== Transmembrane emp24 domain-containing protein 4 (TMED4) in Homo sapiens [Q7Z7H5] (entries 1 to 226 of 906) ==

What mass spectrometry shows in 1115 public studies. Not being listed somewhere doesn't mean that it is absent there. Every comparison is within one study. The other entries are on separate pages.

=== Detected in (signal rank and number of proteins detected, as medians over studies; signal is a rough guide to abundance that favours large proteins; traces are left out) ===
induced hepatocytes: #280 of 5900 (1 study)
prostate cancer organoids: #330 of 7100 (1 study)
patient-derived tumoroids: #450 of 6600 (1 study)
pheochromocytoma cells: #330 of 3600 (1 study)
NUGC-4 cells: #270 of 2300 (1 study)
MKN45 cells: #280 of 2400 (1 study)
DKFZ-BT66 cells: #440 of 5700 (1 study)
temporal artery: #380 of 4200 (1 study)
occipital artery: #470 of 4200 (1 study)
TT cells: #660 of 8100 (1 study)
KM12C cells: #610 of 6800 (1 study)
pancreatic β-like cell spheroids: #360 of 2400 (1 study)
articular chondrocytes: #640 of 7200 (1 study)
KM12SM cells: #620 of 6700 (1 study)
bile duct: #590 of 4600 (1 study)
DKFZ-BT40 cells: #670 of 5600 (1 study)
colon goblet cells: #760 of 6800 (1 study)
stem cell-derived islets: #630 of 4700 (1 study)
differentiated neurons: #520 of 3200 (1 study)
metastatic pancreatic ductal adenocarcinoma tumor: #790 of 7000 (1 study)
hESC-derived organoids: #800 of 7200 (1 study)
intestinal organoid monolayers (Homo sapiens with microbial community): #770 of 6300 (1 study)
Calu-3 cells: #840 of 7400 (2 studies, 660 to 1000)
EBC-1 cells: #700 of 5000 (2 studies, 480 to 920)
OPM-2 cells: #900 of 8100 (1 study)
endometrial organoids: #340 of 1100 (1 study)
LP-1 cells: #960 of 8100 (1 study)
astrocytes (Homo sapiens with Human immunodeficiency virus 1 with Severe acute respiratory syndrome coronavirus 2): #800 of 5600 (1 study)
iPSC-derived midbrain dopaminergic neurons: #890 of 6800 (2 studies, 840 to 940)
exocrine pancreas parenchyma: #830 of 5900 (1 study)
COR-L24 cells: #1000 of 8500 (1 study)
pancreatic neuroendocrine neoplasm: #920 of 7000 (1 study)
Merkel cell carcinoma xenograft tumor (Homo sapiens with Mus musculus): #1200 of 11000 (1 study)
thoracic aorta: #940 of 6800 (1 study)
22Rv1 cells: #830 of 5100 (8 studies, middle half 630 to 1100)
exocrine pancreas: #890 of 5800 (2 studies, 720 to 1100)
astrocytes (Homo sapiens with Severe acute respiratory syndrome coronavirus 2): #870 of 5600 (1 study)
SU.86.86 cells: #1100 of 7900 (1 study)
breast cell lines: #590 of 2300 (1 study)
sperm: #700 of 3300 (8 studies, middle half 440 to 830)
amniotic fluid cells: #640 of 2700 (1 study)
K029A cells: #1000 of 6600 (1 study)
thyroid gland: #810 of 4100 (2 studies, 800 to 810)
pancreatic islets: #860 of 4700 (3 studies, 700 to 1100)
LGG275 astrocytoma cells: #920 of 5300 (1 study)
jejunal enterocytes: #1000 of 6200 (1 study)
iPSC-derived astrocytes: #1100 of 6800 (3 studies, 1100 to 1200)
MAST109 cells: #1200 of 8700 (1 study)
3D bone model: #760 of 3300 (1 study)
HPAF-II cells: #930 of 4900 (1 study)
transplanted colon organoids: #910 of 4700 (1 study)
SW620 cells: #1100 of 6800 (3 studies, 1100 to 2600)
glioma stem cells: #1100 of 7000 (3 studies, 1100 to 1900)
ovarian carcinoma: #900 of 4400 (1 study)
GSC456 glioblastoma stem cells: #1100 of 7000 (1 study)
HFE145 cells: #670 of 2400 (1 study)
BLM cells: #1200 of 7700 (1 study)
jejunal enteroids: #1100 of 6700 (1 study)
SK-N-BE(2)-C cells: #950 of 4700 (1 study)
glioblastoma primary cells: #790 of 3200 (1 study)
vertebra: #1100 of 5700 (1 study)
NCI-H2030 cells: #1100 of 5600 (2 studies, 990 to 1100)
LNCaP AI cells: #1200 of 6700 (1 study)
Mast97 cells: #1300 of 8700 (1 study)
prostate: #980 of 4700 (2 studies, 270 to 1700)
Calu-3 cells (Homo sapiens with Severe acute respiratory syndrome coronavirus 2): #1200 of 7400 (4 studies, 900 to 1800)
KCNR cells: #1300 of 8700 (1 study)
RH36 cells: #960 of 4300 (1 study)
granulosa cells: #930 of 4000 (4 studies, 570 to 1500)
placenta barrier model: #1200 of 7000 (1 study)
cultured adipocytes: #1200 of 6000 (1 study)
retinal pigment epithelium: #1300 of 7100 (1 study)
primary hepatocytes: #1100 of 4900 (3 studies, 990 to 1400)
testis: #940 of 3900 (2 studies, 720 to 1100)
T47D cells: #980 of 4300 (8 studies, middle half 810 to 1300)
pancreatic stroma: #1100 of 5300 (1 study)
MKN cells: #710 of 2200 (1 study)
VCaP cells: #1200 of 6300 (2 studies, 720 to 1700)
CD4+ T cells: #1300 of 7700 (3 studies, 1200 to 1500)
hepatocyte-like cells: #880 of 3300 (1 study)
gastric cancer cell lines: #1300 of 7500 (1 study)
NUGC cells: #740 of 2200 (1 study)
OMM2.5 cells: #910 of 3400 (1 study)
AC16 cells: #1300 of 6500 (2 studies, 1200 to 1400)
semen: #670 of 1800 (1 study)
Huh7 cells (Homo sapiens with SARS coronavirus): #1300 of 6500 (1 study)
nasal epithelium ALI culture (Homo sapiens with Severe acute respiratory syndrome coronavirus 2): #1100 of 4300 (1 study)
jejunal mucosa: #1300 of 6400 (1 study)
KM12 cells: #1200 of 5500 (2 studies, 770 to 1600)
Purkinje cells: #940 of 3400 (1 study)
nasal epithelium ALI culture: #1100 of 4300 (1 study)
U-87 MG cells: #1400 of 7900 (2 studies, 960 to 1900)
intrahepatic cholangiocarcinoma cell lines: #840 of 2700 (1 study)
cholangiocytes: #1400 of 7500 (1 study)
BT-20 cells: #1300 of 6000 (2 studies, 1200 to 1400)
enteroids: #1300 of 6300 (1 study)
H1299 cells: #1400 of 7300 (3 studies, 960 to 2700)
AGS cells: #1200 of 5300 (3 studies, 720 to 3000)
PeTa cells: #1000 of 3700 (1 study)
Panc-1 cells: #1400 of 7200 (4 studies, 900 to 1900)
KMS-34 cells: #1100 of 4700 (1 study)
pancreatic tumor epithelium: #940 of 3200 (1 study)
placental villi: #960 of 3200 (1 study)
platelets: #1000 of 3500 (5 studies, 680 to 1900)
patient-derived glioblastoma cells: #1100 of 4100 (1 study)
prostate cancer cells: #1400 of 7100 (3 studies, 240 to 1400)
SH-SY5Y cells: #1500 of 7300 (14 studies, middle half 1200 to 1900)
blood platelets: #750 of 1900 (3 studies, 610 to 1200)
WM239A cells: #1500 of 7200 (1 study)
pancreatic duct-like organoids: #1200 of 5200 (2 studies, 1000 to 1400)
LS1034 cells: #1500 of 7900 (1 study)
synovial membrane: #1400 of 7000 (1 study)
KYSE-270 cells: #1600 of 8300 (1 study)
trophectoderm-like cells: #1600 of 8600 (1 study)
nasal mucosa: #1100 of 4000 (1 study)
BeWo b30 cells: #1100 of 4000 (1 study)
CaOV3 cells: #1300 of 5000 (1 study)
T2 cells: #1200 of 4700 (1 study)
paraganglioma: #1000 of 3500 (1 study)
SCC61 cells: #1000 of 3300 (1 study)
KGN cells: #1200 of 4100 (3 studies, 960 to 1300)
rectal cancer: #1100 of 4000 (1 study)
liver spheroids: #1100 of 3700 (2 studies, 980 to 1200)
Kasumi-1 cells: #1300 of 5200 (2 studies, 1000 to 1600)
microglia: #1500 of 7200 (1 study)
pancreas: #930 of 2600 (5 studies, 660 to 1100)
neuroepithelial stem cells: #1000 of 3200 (1 study)
MFM223 and MDA-MB-231 cells: #1500 of 6900 (1 study)
brain organoids (Homo sapiens with Oropouche virus): #1300 of 5200 (1 study)
placental villi (Homo sapiens with Zika virus): #1000 of 3200 (1 study)
pelvis: #1400 of 5400 (1 study)
stratum corneum: #1100 of 3500 (1 study)
NCI-H1568 cells: #1600 of 7200 (1 study)
bronchoalveolar lavage fluid: #1300 of 4600 (1 study)
LNCaP cells: #1300 of 5000 (8 studies, middle half 1200 to 1400)
dentate gyrus: #1300 of 4900 (1 study)
kidney: #1200 of 3900 (5 studies, 660 to 2000)
iPSC-derived cardiomyocytes: #1500 of 6200 (5 studies, 1300 to 2100)
intestinal epithelial cell monolayers: #1400 of 5500 (1 study)
monocyte-derived macrophages: #1400 of 5700 (7 studies, 660 to 2200)
ABC-1 cells: #1100 of 3300 (1 study)
leukemic stem/progenitor cells: #1700 of 7800 (1 study)
neural stem cells: #1800 of 8400 (2 studies, 1700 to 1800)
infected red blood cells (Plasmodium falciparum with Homo sapiens): #840 of 1900 (1 study)
BT-549 cells: #1600 of 7000 (3 studies, 1500 to 2500)
DAOY cells: #1500 of 5900 (2 studies, 1100 to 1800)
proximal tubular epithelial cells: #1500 of 6400 (1 study)
HepaRG cells: #920 of 2200 (3 studies, 880 to 1100)
adrenal gland: #1500 of 6300 (3 studies, 720 to 1700)
dermal microvascular endothelial cells: #1600 of 6700 (2 studies, 400 to 2800)
amnion: #900 of 2100 (1 study)
ovarian tumor: #1700 of 7300 (3 studies, 1200 to 1900)
skull: #1300 of 4200 (2 studies, 930 to 1600)
IMR-90 cells: #1700 of 7500 (1 study)
LS180 cells: #2100 of 11000 (1 study)
medulloblastoma tumor: #1800 of 8300 (1 study)
blood: #1200 of 3400 (1 study)
aortic smooth muscle cells: #1400 of 5300 (1 study)
SK-MEL-28 cells: #1700 of 7000 (2 studies, 1300 to 2100)
HSC-6 cells: #1100 of 3200 (1 study)
pancreatic tumor: #1400 of 5100 (4 studies, 1200 to 2700)
AML blasts: #1500 of 5800 (2 studies, 630 to 2400)
PNT1A cells: #1500 of 5300 (1 study)
THP-1 macrophages: #1400 of 4800 (8 studies, middle half 1200 to 2300)
OVCAR-3 cells: #1900 of 8700 (2 studies, 1800 to 2000)
differentiated neural progenitor cells: #1600 of 5900 (1 study)
myotubes: #1200 of 3700 (2 studies, 1100 to 1400)
OV231 cells: #1700 of 7200 (1 study)
trophectoderm stem cells: #1100 of 3000 (1 study)
dermal fibroblasts: #1500 of 5700 (9 studies, middle half 1200 to 2100)
Ewing sarcoma xenograft tumors (Homo sapiens with Mus musculus): #1500 of 5600 (1 study)
iPSC-derived microglia: #1500 of 5000 (2 studies, 1000 to 1900)
lung tumor: #1400 of 4700 (5 studies, 990 to 1800)
MCF-7 cells: #1500 of 5000 (25 studies, middle half 1200 to 2000)
neurons: #1600 of 5800 (1 study)
ME-1 cells: #1600 of 5800 (1 study)
pelvis bone marrow: #1500 of 5500 (1 study)
skin tumor: #1700 of 6500 (1 study)
DLD-1 cells: #1600 of 5600 (6 studies, 800 to 2100)
iPSC-derived cardiac cells: #1700 of 6800 (1 study)
muscle-tendon tissue: #1100 of 3000 (1 study)
RPMI-8226 cells: #1600 of 6200 (2 studies, 1500 to 1800)
hepatocyte spheroids: #1200 of 3200 (3 studies, 790 to 1900)
MV4-11 cells: #1700 of 6300 (6 studies, 1100 to 2500)
blood outgrowth endothelial cells: #1900 of 8300 (1 study)
cardiac microtissue: #1200 of 3300 (1 study)
cartilage chondrocytes: #1200 of 3100 (1 study)
H1944 cells: #1100 of 2700 (1 study)
HSMM-C3 cells: #1400 of 4100 (1 study)
midbrain organoids: #1700 of 6300 (1 study)
PC-3 cells: #1700 of 6400 (9 studies, middle half 1300 to 2300)
SCC-25 cells: #1200 of 3300 (1 study)
aqueous humor: #840 of 1500 (2 studies, 480 to 1200)
breast tumor: #1400 of 4100 (7 studies, 500 to 1600)
ML-2 cells: #1600 of 5800 (1 study)
PEO1 cells: #1700 of 6300 (1 study)
double-positive cells: #1600 of 5800 (1 study)
bone marrow stromal stem cells: #1300 of 3700 (1 study)
SW480 cells: #1800 of 6900 (7 studies, 960 to 2600)
HLE-B3 cells: #1500 of 4600 (1 study)
BE(2)-C cells: #1600 of 5400 (2 studies, 1000 to 2200)
valve interstitial cells: #1900 of 7600 (1 study)
kidney organoids: #1400 of 3800 (2 studies, 1100 to 1600)
colon: #1400 of 4400 (7 studies, 1100 to 2300)
Ishikawa cells: #1600 of 5400 (2 studies, 1200 to 2000)
NB4 cells: #1500 of 4900 (2 studies)
astrocytes: #1500 of 4800 (2 studies, 1300 to 1700)
kidney endothelial cells: #2000 of 8500 (1 study)
pluripotent stem cells: #1700 of 5600 (1 study)
cultured cancer cells: #2000 of 8300 (1 study)
KM12L4a cells: #1700 of 5600 (1 study)
Capan-2 cells: #1300 of 3700 (2 studies, 1200 to 1500)
HepG2 cells: #1700 of 6200 (19 studies, middle half 1600 to 2200)
iPSC-derived myoblasts: #1700 of 5700 (1 study)
SW1463 cells: #2100 of 8600 (1 study)
hepatic progenitor cells: #1300 of 3400 (1 study)
vertebra bone marrow: #1600 of 5400 (1 study)
aortic valve: #1400 of 3800 (1 study)
colon organoids: #1300 of 3300 (3 studies, 730 to 1400)
lung airway cells: #870 of 1500 (1 study)
synovial fibroblasts: #1700 of 6000 (1 study)
lung endothelial cells: #2100 of 8500 (1 study)
H4 cells: #1600 of 5100 (1 study)
mesangial cells: #1900 of 6800 (1 study)
liver: #1600 of 4700 (19 studies, middle half 1200 to 1800)
cervical squamous cell carcinoma cells: #1800 of 6300 (1 study)